Herniarin

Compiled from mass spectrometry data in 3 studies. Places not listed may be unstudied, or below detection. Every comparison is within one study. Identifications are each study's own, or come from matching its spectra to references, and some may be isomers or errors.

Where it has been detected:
dried fruit (Citrus limon) [1 study]
fruit peel (Citrus limon) [1 study]
several tissues (Citrus trifoliata) [1 study]
mixed tissues (Ficus carica) [1 study]
flower (Lavandula angustifolia) [1 study]